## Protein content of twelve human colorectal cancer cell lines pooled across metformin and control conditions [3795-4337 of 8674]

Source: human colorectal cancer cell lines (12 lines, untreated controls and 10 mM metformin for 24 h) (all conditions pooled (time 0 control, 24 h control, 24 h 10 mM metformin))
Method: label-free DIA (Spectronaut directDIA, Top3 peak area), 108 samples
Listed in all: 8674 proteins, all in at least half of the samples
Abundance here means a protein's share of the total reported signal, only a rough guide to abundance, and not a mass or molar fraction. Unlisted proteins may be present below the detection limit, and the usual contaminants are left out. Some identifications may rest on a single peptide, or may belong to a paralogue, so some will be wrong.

SNRNP27	31 ppm
PRC1	31 ppm
CRELD2	31 ppm
THUMPD3	31 ppm
PLA2G4A	31 ppm, seen in 103 of 108
IPO8	31 ppm
TIMP1	31 ppm, seen in 99 of 108
FNBP4	31 ppm
PDLIM2	31 ppm, seen in 107 of 108
A1CF	31 ppm
SMAP2	31 ppm
STARD10	31 ppm, seen in 107 of 108
NOB1	31 ppm
C9orf40	31 ppm
NUDT16L1	31 ppm
MMP14	31 ppm, seen in 106 of 108
PDXK	31 ppm
GOLIM4	31 ppm
PPP6R1	31 ppm
STAM2	31 ppm
TRIR	31 ppm
IDI1	31 ppm
PNO1	31 ppm
LIPA	31 ppm
TMEM245	31 ppm
CYP2S1	31 ppm, seen in 102 of 108
DPCD	31 ppm
CASP1	31 ppm, seen in 85 of 108
ABCB7	31 ppm
LCK	31 ppm, seen in 69 of 108
APIP	31 ppm
UPF3B	30 ppm
FEM1B	30 ppm, seen in 105 of 108
UTP25	30 ppm
NOPCHAP1	30 ppm
TRMT5	30 ppm
COG4	30 ppm
PPP3R1	30 ppm
ITPRID2	30 ppm
SCRN2	30 ppm
ATP6V1E1	30 ppm
CWC22	30 ppm
PPIC	30 ppm
SPNS1	30 ppm
RAC2	30 ppm, seen in 81 of 108
DHX36	30 ppm
PPFIBP2	30 ppm
ORC4	30 ppm
BCL7A	30 ppm, seen in 104 of 108
PIGK	30 ppm
RSRC2	30 ppm
CPNE2	30 ppm
HLA-F	30 ppm, seen in 99 of 108
IMPA2	30 ppm, seen in 98 of 108
PTRH2	30 ppm
CENATAC	30 ppm, seen in 106 of 108
REXO4	30 ppm
BACE2	30 ppm, seen in 100 of 108
OGFOD1	30 ppm
IFT27	30 ppm
VPS16	30 ppm
ERI1	30 ppm
MRPL10	30 ppm
ATG5	30 ppm
APPL1	30 ppm
DMD	30 ppm, seen in 103 of 108
LAMC1	30 ppm
RNF181	30 ppm
AHCYL2	30 ppm
PLA2G15	30 ppm
PPP1R10	30 ppm
MAP7D1	30 ppm
MTTP	30 ppm, seen in 102 of 108
L1RE1	30 ppm, seen in 104 of 108
TATDN1	30 ppm
BAG5	30 ppm
ADI1	30 ppm
PYCR1	30 ppm
DDX51	30 ppm
CRABP1	30 ppm, seen in 85 of 108
WDR70	30 ppm
KLF5	30 ppm, seen in 91 of 108
CPVL	30 ppm, seen in 81 of 108
RAB4A	30 ppm
ADCK1	30 ppm, seen in 106 of 108
HMGCL	30 ppm
DSCC1	30 ppm
POLD3	30 ppm
AFG2A	30 ppm
NFKBIB	30 ppm
NHSL3	30 ppm
ARHGEF6	30 ppm
YRDC	30 ppm
ENDOG	30 ppm
LGALS8	30 ppm, seen in 107 of 108
DIAPH2	30 ppm
GLMN	30 ppm
CCDC22	30 ppm
TBC1D23	30 ppm
AKAP12	30 ppm
ECE1	30 ppm
MRM1	30 ppm, seen in 107 of 108
CNTNAP1	30 ppm, seen in 92 of 108
GSTZ1	30 ppm
RBM15B	30 ppm
KANK2	30 ppm
RPF2	30 ppm
RHBDD2	30 ppm
CEMIP2	30 ppm
UTP20	30 ppm
MSL3	30 ppm
CCDC137	30 ppm
P4HA2	29 ppm, seen in 107 of 108
TOM1L1	29 ppm
PKN1	29 ppm
SULT1A3/SULT1A4	29 ppm, seen in 84 of 108
TGOLN2	29 ppm
NKAP	29 ppm
ARAP1	29 ppm
BTAF1	29 ppm
PI4K2A	29 ppm
PCMTD1	29 ppm, seen in 96 of 108
EXOC3	29 ppm
KDELR3	29 ppm
BCL7B	29 ppm, seen in 105 of 108
FANCI	29 ppm
NGDN	29 ppm
AKT2	29 ppm
DUSP23	29 ppm
PIGU	29 ppm
PEX2	29 ppm, seen in 95 of 108
COPS8	29 ppm
MED8	29 ppm
CRYL1	29 ppm, seen in 104 of 108
STS	29 ppm, seen in 105 of 108
ALDH4A1	29 ppm
C8orf33	29 ppm
MYO5C	29 ppm
SCO2	29 ppm
STAU2	29 ppm
DNPH1	29 ppm
NDUFA2	29 ppm
TMEM87B	29 ppm
TMEM109	29 ppm
FAM91A1	29 ppm
DLGAP4	29 ppm
DUSP14	29 ppm, seen in 89 of 108
MED1	29 ppm
MELTF	29 ppm
RRAS2	29 ppm, seen in 100 of 108
RNF213	29 ppm
RMDN1	29 ppm
ARMC10	29 ppm
KLHDC4	29 ppm, seen in 107 of 108
BOD1	29 ppm
ACADSB	29 ppm
CDCP1	29 ppm, seen in 105 of 108
PHLDA1	29 ppm
GTF2H2/GTF2H2C	29 ppm
PPM1A	29 ppm
DCBLD2	29 ppm
RIMOC1	29 ppm
CTTNBP2NL	29 ppm
USH1C	29 ppm, seen in 93 of 108
MUC5AC	29 ppm, seen in 76 of 108
DYNLT1	29 ppm
NUDT16	29 ppm
PUM2	29 ppm
GPRC5A	29 ppm, seen in 102 of 108
CDC16	29 ppm
MRPL57	29 ppm
MPRIP	29 ppm
D2HGDH	29 ppm, seen in 107 of 108
SMAP1	29 ppm, seen in 91 of 108
NBEAL2	29 ppm
UBAC2	29 ppm
STARD7	29 ppm
STX17	29 ppm
INTS3	29 ppm
ACOT8	29 ppm
MAGOH	29 ppm, seen in 105 of 108
PERP	29 ppm
SLC37A4	29 ppm
MTRES1	29 ppm
PGPEP1	29 ppm
BCL2L13	29 ppm
GPATCH4	29 ppm
CNOT10	29 ppm
ETFDH	29 ppm
TBC1D31	29 ppm, seen in 107 of 108
VCPIP1	29 ppm
TRIM13	29 ppm, seen in 99 of 108
PHKB	29 ppm
COBLL1	29 ppm
SPDL1	29 ppm, seen in 106 of 108
INO80E	29 ppm, seen in 102 of 108
MKRN1	29 ppm
FIBP	29 ppm
TTC38	29 ppm, seen in 107 of 108
ACSF3	29 ppm
MRPL48	29 ppm
QSOX2	29 ppm
MRM3	29 ppm
SLC12A4	29 ppm
MED17	29 ppm
TMEM30A	29 ppm
OTULIN	29 ppm
B4GALT1	28 ppm
NDUFA6	28 ppm
SMDT1	28 ppm
ARPIN	28 ppm
LHPP	28 ppm, seen in 103 of 108
SMN1	28 ppm
LIAT1	28 ppm, seen in 96 of 108
PGM2L1	28 ppm
TEAD1	28 ppm
CBLL1	28 ppm
MDK	28 ppm, seen in 103 of 108
MAPKAPK2	28 ppm
POLD2	28 ppm
CDCA5	28 ppm
FMC1	28 ppm, seen in 107 of 108
UQCR11	28 ppm, seen in 107 of 108
PUM3	28 ppm
ERCC6L	28 ppm
RAB32	28 ppm
MTMR2	28 ppm
MSTO1	28 ppm
SYNE2	28 ppm
SP100	28 ppm
CISD2	28 ppm
CHD1L	28 ppm
GUK1	28 ppm, seen in 107 of 108
PACS1	28 ppm
PRCP	28 ppm
ROCK1	28 ppm
MBD2	28 ppm
LEMD3	28 ppm
TTC27	28 ppm
SNX4	28 ppm
PDE6D	28 ppm, seen in 107 of 108
NDUFAF1	28 ppm
OPTN	28 ppm
FBXO22	28 ppm
ARHGEF35	28 ppm, seen in 101 of 108
SLC35C1	28 ppm, seen in 101 of 108
ATG7	28 ppm
ERC1	28 ppm
RPP40	28 ppm
PARP9	28 ppm
ACBD6	28 ppm
PCBD2	28 ppm, seen in 99 of 108
ECSIT	28 ppm
PTGR3	28 ppm
GATB	28 ppm
MRPL55	28 ppm
ORC3	28 ppm
CCNH	28 ppm
FCHO2	28 ppm
HNMT	28 ppm, seen in 97 of 108
DNA2	28 ppm
WDR48	28 ppm
USF1	28 ppm
IFI27L2	28 ppm, seen in 88 of 108
TSPAN14	28 ppm
CAMK2G	28 ppm
RBM5	28 ppm
UPF2	28 ppm
ARID1A	28 ppm
PTGFRN	28 ppm
PSMD10	28 ppm
FHL3	28 ppm, seen in 101 of 108
BCL2L14	28 ppm, seen in 84 of 108
PCCA	28 ppm
GRB10	28 ppm
DPAGT1	28 ppm
GALNT5	28 ppm, seen in 100 of 108
TENM3	28 ppm, seen in 89 of 108
COL6A2	28 ppm, seen in 83 of 108
OPLAH	28 ppm, seen in 104 of 108
OSBPL3	28 ppm
DIMT1	28 ppm
CDC42BPB	28 ppm
CORO2A	28 ppm
TSEN15	28 ppm
MON2	28 ppm
CTDP1	28 ppm
ST6GAL1	28 ppm, seen in 89 of 108
SDC1	28 ppm
SMG1	28 ppm
MDC1	28 ppm
ALDH3B1	28 ppm, seen in 107 of 108
ELP2	28 ppm
ODR4	28 ppm
IAH1	28 ppm
CCDC97	28 ppm
FAM210A	28 ppm
COA7	28 ppm
PLCG1	28 ppm
MAPK13	28 ppm, seen in 104 of 108
TMEM38B	28 ppm
DHRS1	28 ppm, seen in 98 of 108
SLC52A2	28 ppm
SUGP2	28 ppm
VSIG10	28 ppm, seen in 95 of 108
IFT25	28 ppm
OSBPL2	28 ppm
GCFC2	27 ppm
IFITM3	27 ppm, seen in 95 of 108
ARL2	27 ppm
HSDL1	27 ppm
PAM	27 ppm
EBAG9	27 ppm, seen in 105 of 108
CNOT6	27 ppm
TOM1L2	27 ppm
GNB1L	27 ppm
QPCTL	27 ppm
TOE1	27 ppm
NIPSNAP3A	27 ppm
WASHC3	27 ppm
THOC5	27 ppm
PATL1	27 ppm
LRATD2	27 ppm, seen in 106 of 108
AGO2	27 ppm
USE1	27 ppm
ITM2B	27 ppm, seen in 100 of 108
DMAP1	27 ppm
FUT3	27 ppm, seen in 74 of 108
ARIH1	27 ppm
ZC3H4	27 ppm
IMUP	27 ppm, seen in 99 of 108
ARL6IP6	27 ppm, seen in 104 of 108
STX18	27 ppm
KLHL18	27 ppm, seen in 95 of 108
SLC11A2	27 ppm
ATP2B4	27 ppm
HERC2	27 ppm
BID	27 ppm
SLC25A20	27 ppm, seen in 107 of 108
WDR44	27 ppm
ELMO3	27 ppm, seen in 96 of 108
VPS53	27 ppm
CAVIN1	27 ppm, seen in 107 of 108
TJP3	27 ppm, seen in 100 of 108
TFIP11	27 ppm
HERC4	27 ppm
RPP14	27 ppm
ABLIM1	27 ppm
FN3KRP	27 ppm
PTDSS1	27 ppm
MCUR1	27 ppm
DDX20	27 ppm
TPM2	27 ppm, seen in 80 of 108
TMED1	27 ppm
CTU2	27 ppm
MRPL30	27 ppm
SERINC5	27 ppm, seen in 104 of 108
ZFAND2B	27 ppm
RCE1	27 ppm
PHLDB2	27 ppm, seen in 107 of 108
MIA2	27 ppm
DCTN4	27 ppm
CUTC	27 ppm
HSPG2	27 ppm
GRIPAP1	27 ppm
GPR107	27 ppm
RIPK1	27 ppm
ICA1	27 ppm, seen in 94 of 108
RBM28	27 ppm
GINS1	27 ppm
PDCD2	27 ppm, seen in 106 of 108
ATG4B	27 ppm
IFI44	27 ppm, seen in 88 of 108
RAB27A	27 ppm
TRIM56	27 ppm
ULBP2	27 ppm, seen in 102 of 108
OSBPL9	27 ppm
ASB9	27 ppm, seen in 93 of 108
CCDC93	27 ppm
BNIP1	27 ppm
IRGQ	27 ppm
KYNU	27 ppm, seen in 87 of 108
ZMYND8	27 ppm
CLU	27 ppm
DENND10	27 ppm
CAB39L	27 ppm
PLEKHA7	27 ppm, seen in 106 of 108
VIRMA	27 ppm
MRPS10	27 ppm
CLCC1	27 ppm
DCAF13	27 ppm
DDA1	26 ppm
SLC5A6	26 ppm
EIF4ENIF1	26 ppm
ARL4C	26 ppm
ABRAXAS2	26 ppm
DCUN1D4	26 ppm
DGKH	26 ppm, seen in 96 of 108
KIFC1	26 ppm
COQ7	26 ppm
PPP3CC	26 ppm, seen in 101 of 108
SIGIRR	26 ppm, seen in 99 of 108
STRIP2	26 ppm, seen in 104 of 108
PTPRK	26 ppm, seen in 105 of 108
SIRT5	26 ppm
RAB2B	26 ppm
PNISR	26 ppm
LLGL1	26 ppm
TMEM87A	26 ppm
TOR4A	26 ppm, seen in 105 of 108
LENG1	26 ppm
ARL2BP	26 ppm
POLR1D	26 ppm
SGPP1	26 ppm, seen in 107 of 108
ZNRF2	26 ppm
DFFA	26 ppm
H2AX	26 ppm
ZNF888	26 ppm, seen in 105 of 108
GNPAT	26 ppm
TSC2	26 ppm
WDR59	26 ppm
MSI1	26 ppm, seen in 68 of 108
TNPO2	26 ppm
YIF1A	26 ppm
PDCD11	26 ppm
TPPP3	26 ppm, seen in 81 of 108
SEPHS2	26 ppm
ZUP1	26 ppm, seen in 89 of 108
CD276	26 ppm
HIF1AN	26 ppm
RAB3D	26 ppm, seen in 107 of 108
CCDC43	26 ppm
CTCF	26 ppm
FAT1	26 ppm
COQ8A	26 ppm
MAPRE2	26 ppm, seen in 104 of 108
FNDC3A	26 ppm
NAALADL2	26 ppm, seen in 65 of 108
UBTD1	26 ppm
PIK3C3	26 ppm
TRPV2	26 ppm, seen in 74 of 108
SIL1	26 ppm
BACC1	26 ppm
TSNAX	26 ppm
SAMD9	26 ppm, seen in 106 of 108
THOC3	26 ppm
PSMG3	26 ppm
CBL	26 ppm
SLC27A4	26 ppm
CA13	26 ppm
UBE3C	26 ppm
KIFC3	26 ppm, seen in 92 of 108
DDB2	26 ppm
AHNAK2	26 ppm
FCF1	26 ppm
BIRC6	26 ppm
PAM16	26 ppm
OGFOD2	26 ppm, seen in 103 of 108
ABCF2	26 ppm
PABIR2	26 ppm
LYSMD2	26 ppm, seen in 103 of 108
BAD	26 ppm
PTK7	26 ppm, seen in 104 of 108
HSPA13	26 ppm
PEX3	26 ppm, seen in 107 of 108
CDCA3	26 ppm
CNKSR1	26 ppm, seen in 91 of 108
RAB23	26 ppm
AUH	26 ppm
MPG	26 ppm
SNRPF	26 ppm
DSC2	26 ppm, seen in 100 of 108
PDF	26 ppm
ENC1	26 ppm, seen in 92 of 108
ARRDC1	26 ppm
CDC27	26 ppm
SLC66A3	26 ppm, seen in 77 of 108
NMRAL1	26 ppm
TRAPPC1	26 ppm
NSMCE3	26 ppm
CLIC5	26 ppm, seen in 107 of 108
SSU72	26 ppm
FABP6	26 ppm, seen in 103 of 108
ANAPC1	26 ppm
DNM1	26 ppm, seen in 104 of 108
PRKD2	26 ppm
COMMD4	26 ppm
SMAGP	26 ppm, seen in 106 of 108
RBM7	26 ppm
SNTB1	26 ppm, seen in 92 of 108
DOLPP1	26 ppm
PTPN1	25 ppm
IGF2	25 ppm
PLEKHA5	25 ppm
SLC2A3	25 ppm, seen in 91 of 108
TBP	25 ppm
GTF3C1	25 ppm
VAV2	25 ppm
ATXN3	25 ppm
IRF2BPL	25 ppm
GGPS1	25 ppm
ABCC1	25 ppm
NEK3	25 ppm, seen in 104 of 108
PLIN2	25 ppm, seen in 96 of 108
TXNL4A	25 ppm
EPHX2	25 ppm, seen in 104 of 108
OXCT1	25 ppm
DCUN1D5	25 ppm
XYLB	25 ppm, seen in 107 of 108
MRPS14	25 ppm
SEPSECS	25 ppm, seen in 106 of 108
MAN1A1	25 ppm, seen in 103 of 108
AUTS2	25 ppm, seen in 103 of 108
NAXD	25 ppm, seen in 107 of 108
PRKAB1	25 ppm
BRAP	25 ppm
URM1	25 ppm
MED18	25 ppm
PLEK2	25 ppm, seen in 99 of 108
LZTS2	25 ppm, seen in 105 of 108
METTL3	25 ppm
LZTS1	25 ppm, seen in 76 of 108
SDAD1	25 ppm
ZNF706	25 ppm
PPAN	25 ppm
NUB1	25 ppm
ZDHHC20	25 ppm
ISCA2	25 ppm
TNFAIP2	25 ppm, seen in 103 of 108
PIK3R4	25 ppm
ASF1A	25 ppm
MTFP1	25 ppm
MAFG	25 ppm, seen in 107 of 108
UTP18	25 ppm
GMEB2	25 ppm
TCEAL4	25 ppm
ANAPC4	25 ppm
SNX24	25 ppm, seen in 99 of 108
C19orf53	25 ppm, seen in 95 of 108
GSTM3	25 ppm, seen in 100 of 108
SLC35F6	25 ppm
MRPL32	25 ppm
FLVCR1	25 ppm